EIF2S1 (Eukaryotic translation initiation factor 2 subunit 1) in Gallus gallus [Q5ZLX2]

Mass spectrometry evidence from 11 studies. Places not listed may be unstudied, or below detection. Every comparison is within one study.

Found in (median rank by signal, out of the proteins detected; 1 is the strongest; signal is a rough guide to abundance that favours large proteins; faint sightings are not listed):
- DT40 cells: #180 of 5100 (2 studies, 120 to 250)
- midbrain: #200 of 5800 (1 study)
- DF-1 cells: #210 of 2800 (1 study)
- DF-1 cells (Gallus gallus with Infectious bursal disease virus): #230 of 2900 (1 study)
- brain: #380 of 6300 (1 study)
- egg tooth: #180 of 1400 (1 study)
- upper beak epithelium: #230 of 1500 (1 study)
- liver: #680 of 5300 (1 study)
- breast muscle: #420 of 1300 (1 study)
- embryonic fibroblasts: #750 of 2300 (1 study)
- bursa of Fabricius (Gallus gallus with Reticuloendotheliosis virus): #1500 of 5600 (1 study)

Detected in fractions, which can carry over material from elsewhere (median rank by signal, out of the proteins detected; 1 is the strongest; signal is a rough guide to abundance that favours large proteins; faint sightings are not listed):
- DT40 cells, chromatin: #460 of 4200 (1 study)

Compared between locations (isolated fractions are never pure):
- Gallus gallus embryo cells | migrasomes (collagen) vs cell body | 1.3-fold lower (n=3)
- Gallus gallus embryo cells | migrasomes (trypsin) vs cell body | 1.3-fold lower (n=2)